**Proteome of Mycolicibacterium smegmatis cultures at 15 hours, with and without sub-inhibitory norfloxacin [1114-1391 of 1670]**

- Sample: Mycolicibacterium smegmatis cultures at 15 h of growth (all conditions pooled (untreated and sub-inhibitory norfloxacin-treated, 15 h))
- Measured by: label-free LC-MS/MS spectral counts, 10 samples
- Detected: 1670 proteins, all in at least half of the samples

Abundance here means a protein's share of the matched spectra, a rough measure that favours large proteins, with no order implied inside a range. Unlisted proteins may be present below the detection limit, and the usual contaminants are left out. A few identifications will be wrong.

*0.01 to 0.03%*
ald (Alanine dehydrogenase); apt (Adenine phosphoribosyltransferase); arcA (arginine deiminase); aroB (3-dehydroquinate synthase); aroG (Phospho-2-dehydro-3-deoxyheptonate aldolase AroG); bioA (adenosylmethionine-8-amino-7-oxononanoate transaminase); cdd (cytidine deaminase); cysNC (sulfate adenylytransferase, large subunit/adenylylsulfate kinase); dgt (Deoxyguanosinetriphosphate triphosphohydrolase-like protein); eccA1 (ESX-1 secretion system protein EccA1); ectB (diaminobutyrate--2-oxoglutarate aminotransferase); ectC (ectoine synthase); egtB (Hercynine oxygenase); egtC (Gamma-glutamyl-hercynylcysteine sulfoxide hydrolase); eltD (Erythritol/L-threitol dehydrogenase); ethA (FAD-containing monooxygenase EthA); eutC (ethanolamine ammonia-lyase, light chain); fasR (HTH-type transcriptional activator FasR); fbaA (fructose-bisphosphate aldolase, class II); fbiA (Phosphoenolpyruvate transferase); FdxA (putative ferredoxin FdxA); folK (2-amino-4-hydroxy-6- hydroxymethyldihydropteridine pyrophosphokinase); ftsY (signal recognition particle-docking protein FtsY); gabT (4-aminobutyrate transaminase).
hemB (delta-aminolevulinic acid dehydratase); hisF (Imidazole glycerol phosphate synthase subunit HisF); hutH (histidine ammonia-lyase); ilvA (threonine dehydratase); inhA (Enoyl-[acyl-carrier-protein] reductase [NADH]); iolG (Inositol 2-dehydrogenase); ksdD (3-oxosteroid 1-dehydrogenase); lppH (putative conserved lipoprotein lpph); malQ (4-alpha-glucanotransferase); mfd (transcription-repair coupling factor); mftB (Peptide chaperone MftB); mmpl4a (Mmp14a protein); mnmA (tRNA-specific 2-thiouridylase MnmA); moaE (molybdopterin converting factor, subunit 2); MSMEG_0007 (DUF3566 domain-containing protein); MSMEG_0042 (TetR-family protein transcriptional regulator); MSMEG_0048 (pyridoxamine 5'-phosphate oxidase family protein); MSMEG_0064 (ppe family protein); MSMEG_0069 (translation initiation factor IF-2 protein); MSMEG_0070 (Uncharacterized protein); MSMEG_0203 (IS1096, tnpR protein); MSMEG_0221 (secreted protein); MSMEG_0230 (CopY family transcriptional regulator); MSMEG_0251 (NYN domain-containing protein).
MSMEG_0269 (3-oxoacyl-[acyl-carrier-protein] reductase); MSMEG_0284 (ribosyldihydronicotinamide dehydrogenase (quinone)); MSMEG_0356 (acetyltransferase); MSMEG_0362 (amidohydrolase 2); MSMEG_0371 (MaoC like domain protein); MSMEG_0404 (sigma associated protein); MSMEG_0436 (allophanate hydrolase subunit 1); MSMEG_0532 (transcriptional regulator, TetR family protein); MSMEG_0539 (transcriptional regulator, Crp/Fnr family protein); MSMEG_0551 (ABC nitrate/sulfonate/bicarbonate transporter, ATPase subunit); MSMEG_0593 (LUD domain-containing protein); MSMEG_0599 (acyl-CoA synthase); MSMEG_0655 (glucose 1-dehydrogenase, putative); MSMEG_0682 (Mycothiol-dependent maleylpyruvate isomerase metal-binding domain-containing protein); MSMEG_0685 (Oxidoreductase, molybdopterin-binding subunit); MSMEG_0740 (glycosyl hydrolase family protein 76); MSMEG_0775 (metallo-beta-lactamase superfamily protein); MSMEG_0814 (membrane protein); MSMEG_0819 (N-carbamoyl-L-amino acid amidohydrolase); MSMEG_0824 (KANL3/Tex30 alpha/beta hydrolase-like domain-containing protein); MSMEG_0833 (Fis family transcriptional regulator); MSMEG_0842 (Uncharacterized protein); MSMEG_0863 (short chain dehydrogenase); MSMEG_0909 (acyl-ACP thioesterase superfamily protein).
MSMEG_0970 (phosphoglycerate mutase family protein); MSMEG_0987 (Transmembrane protein); MSMEG_0989 (Uncharacterized protein); MSMEG_0991 (NAD-dependent epimerase/dehydratase); MSMEG_1038 (GTP cyclohydrolase II); MSMEG_1041; MSMEG_1048 (Probable enoyl-CoA hydratase EchA17); MSMEG_1063 (Uncharacterized protein); MSMEG_1098 (acyl-CoA synthase); MSMEG_1154 (formyl-coenzyme A transferase); MSMEG_1188 (DUF7159 domain-containing protein); MSMEG_1260 (Uncharacterized protein); MSMEG_1331 (enoyl-CoA hydratase); MSMEG_1342 (UPF0336 protein MSMEG_1342); MSMEG_1419 (Mitomycin antibiotics/polyketide fumonisin biosynthesis protein); MSMEG_1428 (glucose-methanol-choline oxidoreductase); MSMEG_1567 (Alpha/beta hydrolase family protein); MSMEG_1573 (carbohydrate kinase family protein); MSMEG_1577 (tRNA threonylcarbamoyladenosine biosynthesis protein TsaE); MSMEG_1578 (peptidase M22, glycoprotease); MSMEG_1600 (Anti-sigma-D factor RsdA sigma factor binding region domain-containing protein); MSMEG_1621 (pyrimidine-specific ribonucleoside hydrolase RihA); MSMEG_1637 (periplasmic sensor signal transduction histidine kinase); MSMEG_1639 (Uncharacterized protein).
MSMEG_1736 (glycerol-3-phosphate dehydrogenase 2); MSMEG_1834 (phosphomannomutase/phosphoglucomutase); MSMEG_1873 (thymidylate kinase); MSMEG_1919 (Transcription factor WhiB); MSMEG_1926 (phosphoglycerate mutase family protein); MSMEG_1936 (Peptidase metallopeptidase domain-containing protein); MSMEG_1937 (molybdopterin biosynthesis protein MoeB); MSMEG_1977 (alcohol dehydrogenase); MSMEG_2066 (SnoaL-like domain-containing protein); MSMEG_2067 (methyltransferase type 12); MSMEG_2197 (FAD-dependent oxidoreductase 2 FAD binding domain-containing protein); MSMEG_2263; MSMEG_2357 (cysteine desulfurase); MSMEG_2369 (LppZ protein); MSMEG_2376 (Uncharacterized protein); MSMEG_2487 (4-aminobutyrate aminotransferase); MSMEG_2488 ([NADP+] succinate-semialdehyde dehydrogenase); MSMEG_2498 (DUF3830 domain-containing protein); MSMEG_2521 (amidase); MSMEG_2595 (gamma-glutamylisopropylamide synthetase); MSMEG_2623 (Tat (twin-arginine translocation) pathway signal sequence domain protein); MSMEG_2648 (Sfp-type phosphopantetheinyl transferase); MSMEG_2688 (antibiotic biosynthesis monooxygenase domain protein); MSMEG_2762 (inositol-1-monophosphatase).
MSMEG_2773 (putative RNA methyltransferase); MSMEG_2820 (Uncharacterized protein); MSMEG_2868 (transcriptional regulator, PadR family protein); MSMEG_2926 (glycine betaine/carnitine/choline transport ATP-binding protein opuCA); MSMEG_2929 (thioesterase family protein); MSMEG_2999 (conserved protein); MSMEG_3027 (conserved hypothetical protein); MSMEG_3051 (guanylate kinase); MSMEG_3126 (SUF system FeS assembly protein, NifU family protein); MSMEG_3148 (DUF58 domain-containing protein); MSMEG_3262 (L-xylulose reductase); MSMEG_3304 (succinate semialdehyde dehydrogenase); MSMEG_3347 (nitrilase/cyanide hydratase and apolipoprotein N-acyltransferase); MSMEG_3357 (metal-dependent phosphohydrolase, HD subdomain); MSMEG_3381 (acyl carrier protein phosphodiesterase); MSMEG_3435 (ParD-like antitoxin of type II toxin-antitoxin system); MSMEG_3482 (Intersectin-EH binding protein Ibp1); MSMEG_3491 (Uncharacterized protein); MSMEG_3500 (Peroxide stress protein YaaA); MSMEG_3514 (Uncharacterized protein); MSMEG_3560 (VOC domain-containing protein); MSMEG_3569 (EthD domain-containing protein); MSMEG_3576 (alpha-amylase 3); MSMEG_3678 (Uncharacterized protein).
MSMEG_3738 (GTP-binding protein EngA); MSMEG_3861 (amidohydrolase 3); MSMEG_3872 (precorrin-8X methylmutase); MSMEG_3903 (Low molecular weight antigen MTB12); MSMEG_3908 (Thioesterase); MSMEG_3932 (14 kDa antigen); MSMEG_4032 (zinc-binding alcohol dehydrogenase); MSMEG_4064 (zinc-binding alcohol dehydrogenase); MSMEG_4125 (Oxidoreductase, short chain dehydrogenase/reductase family protein); MSMEG_4126 (Hydrolase, isochorismatase family protein); MSMEG_4176 (Activator of Hsp90 ATPase homologue 1/2-like C-terminal domain-containing protein); MSMEG_4183 (phosphoglycolate phosphatase, chromosomal); MSMEG_4187 (Cell envelope protein); MSMEG_4188 (short chain dehydrogenase); MSMEG_4192 (DUF3090 domain-containing protein); MSMEG_4214 (glutamine amidotransferase); MSMEG_4220 (Pyridoxal phosphate homeostasis protein); MSMEG_4221 (Purine nucleoside phosphorylase); MSMEG_4231 (UDP-N-acetylmuramoyl-tripeptide--D-alanyl-D- alanine ligase); MSMEG_4265 (MmpS3 protein); MSMEG_4275 (nicotinate-nucleotide--dimethylbenzimidazole phosphoribosyltransferase); MSMEG_4308 (5'-nucleotidase); MSMEG_4309 (Low molecular weight protein-tyrosine-phosphatase); MSMEG_4320 (alkyl hydroperoxide reductase/ Thiol specific antioxidant/ Mal allergen).
MSMEG_4330 (short chain dehydrogenase); MSMEG_4358 (D-beta-hydroxybutyrate dehydrogenase); MSMEG_4560 (periplasmic binding protein); MSMEG_4647 (carbohydrate kinase, PfkB, putative); MSMEG_4650 (putative oxidoreductase YisS); MSMEG_4652 (D-oliose 4-ketoreductase); MSMEG_4653 (AP endonuclease, family protein 2 superfamily protein); MSMEG_4685 (oxidoreductase); MSMEG_4724 (oligoribonuclease); MSMEG_4742 (clavaldehyde dehydrogenase); MSMEG_4832 (acyl-CoA dehydrogenase); MSMEG_4909 (Uncharacterized protein); MSMEG_5002 (YhaN AAA domain-containing protein); MSMEG_5005 (LprC protein); MSMEG_5017 (Lipoprotein); MSMEG_5042 (ATP-dependent rna helicase, dead/deah box family protein); MSMEG_5053 (short chain alcohol dehydrogenase); MSMEG_5068 (Mrp protein); MSMEG_5118 (nudix hydrolase); MSMEG_5150 (Putative pterin-4-alpha-carbinolamine dehydratase); MSMEG_5170 (pyridoxamine 5'-phosphate oxidase family protein); MSMEG_5210 (Hydrolase); MSMEG_5216 (glyoxalase family protein); MSMEG_5231 (Uncharacterized protein).
MSMEG_5246 (NAD(P)H nitroreductase acg); MSMEG_5291 (acyl-CoA synthase); MSMEG_5308 (Seven-bladed beta-propeller protein MSMEG_5308); MSMEG_5325 (Uncharacterized protein); MSMEG_5330 (SIS domain protein); MSMEG_5452 (DUF5642 domain-containing protein); MSMEG_5557 (Secreted protein); MSMEG_5571 (ABC transporter ATP-binding protein); MSMEG_5590 (Putative glutamate--cysteine ligase 2-3); MSMEG_5593 (pyruvate dehydrogenase); MSMEG_5612 (amino-acid acetyltransferase); MSMEG_5616 (glyoxalase/bleomycin resistance protein/dioxygenase); MSMEG_5645 (ABC transporter domain-containing protein); MSMEG_5678 (glyoxalase/bleomycin resistance protein/dioxygenase); MSMEG_5681 (probable ferredoxin/ferredoxin--NADP reductase); MSMEG_5685 (DNA-binding protein); MSMEG_5687 (23s ribosomal RNA methyltransferase); MSMEG_5706 (DNA or RNA helicase of superfamily protein II); MSMEG_5733 (universal stress protein family protein); MSMEG_5736 (cyclase/dehydrase); MSMEG_5784 (transcriptional regulatory protein); MSMEG_5859 (aldehyde dehydrogenase (NAD) family protein); MSMEG_5923 (acetyl-CoA acetyltransferase); MSMEG_5927 (Uncharacterized protein).
MSMEG_5996 (acetyl-CoA acetyltransferase); MSMEG_6001 (enoyl-CoA hydratase); MSMEG_6003 (coenzyme A transferase, subunit B); MSMEG_6020 (D-xylose-binding periplasmic protein); MSMEG_6047 (cation ABC transporter, periplasmic cation-binding protein, putative); MSMEG_6073 (Uncharacterized tRNA/rRNA methyltransferase MSMEG_6073/MSMEI_5913); MSMEG_6078 (LpqE protein); MSMEG_6081 (Uncharacterized protein); MSMEG_6095 (D-amino acid deaminase); MSMEG_6098 (chalcone/stilbene synthase family protein); MSMEG_6099 (probable conserved transmembrane protein rich in alanine); MSMEG_6126 (D-isomer specific 2-hydroxyacid dehydrogenase); MSMEG_6128 (two-component system response regulator); MSMEG_6183 (serine protease); MSMEG_6184 (Hydrolase, alpha/beta fold family protein); MSMEG_6193 (anion-transporting ATPase); MSMEG_6195 (ion-transporting ATPase); MSMEG_6201 (Transglycosylase); MSMEG_6215 (SIMPL domain-containing protein); MSMEG_6241 (ATPase associated with various cellular activities, AAA-5); MSMEG_6243 (response regulator receiver domain protein); MSMEG_6283 (FAD binding domain protein); MSMEG_6303 (para-nitrobenzyl esterase); MSMEG_6381 (DUF1023 domain-containing protein).
MSMEG_6481 (Prenyltransferase); MSMEG_6483 (methyltransferase type 11); MSMEG_6486 (Oxidoreductase, FAD/FMN-binding); MSMEG_6502 (EfeO-type cupredoxin-like domain-containing protein); MSMEG_6506 (nicotinamidase/pyrazinamidase); MSMEG_6521 (sulfate/thiosulfate import ATP-binding protein CysA 2); MSMEG_6577 (methylmalonyl-CoA carboxyltransferase 12S subunit); MSMEG_6605 (transcriptional regulatory protein); MSMEG_6730 (putative oxidoreductase YdbC); MSMEG_6791 (3-hydroxybutyryl-CoA dehydrogenase); MSMEG_6842 (2,2-dialkylglycine decarboxylase); MSMEG_6906 (putative hydrolase); MSMEG_6913 (putative transcriptional regulatory protein); MSMEG_6929 (integral membrane protein MviN, putative); MSMEG_6935 (N-acetylmuramoyl-L-alanine amidase); MSMEG_6939 (Soj family protein); mtrA (DNA-binding response regulator MtrA); obg (GTPase Obg); otsB (trehalose-phosphatase); PE35 (Uncharacterized PE family protein PE35); ppc (Phosphoenolpyruvate carboxylase); pyrF (Orotidine 5'-phosphate decarboxylase); rimM (Ribosome maturation factor RimM); rmlA (Glucose-1-phosphate thymidylyltransferase).
rpmB (ribosomal protein L28); sdhC (succinate dehydrogenase, cytochrome b556 subunit); secD (protein-export membrane protein SecD); tatA (Sec-independent protein translocase protein TatA); thiO (glycine oxidase ThiO); thiS (thiamine biosynthesis protein ThiS); thyA (Thymidylate synthase); topoM (Topoisomerase subunit TopoM); topoN (Topoisomerase subunit TopoN); trpB (tryptophan synthase, beta subunit); trpD (Anthranilate phosphoribosyltransferase); truB (tRNA pseudouridine synthase B); vgb (Virginiamycin B lyase); yajC (preprotein translocase, YajC subunit).